Equus caballus SAMM50 SAMM50 sorting and assembly machinery component

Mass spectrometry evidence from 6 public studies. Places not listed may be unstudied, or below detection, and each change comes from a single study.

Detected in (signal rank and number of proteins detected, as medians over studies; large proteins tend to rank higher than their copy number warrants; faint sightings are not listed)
  right ventricle | rank 350 of 4600 (1 study)
  left ventricle | rank 770 of 3600 (2 studies, 280 to 1300)
  right atrium | rank 900 of 3900 (2 studies, 360 to 1400)
  left atrium | rank 840 of 3100 (3 studies, 430 to 1500)
  myofibroblasts | rank 1700 of 3200 (1 study)
  articular cartilage | rank 1800 of 3000 (1 study)
  common digital extensor tendon | rank 2300 of 3800 (1 study)
  deep digital flexor tendon | rank 2300 of 3900 (1 study)
  superficial digital flexor tendon | rank 2600 of 4600 (1 study)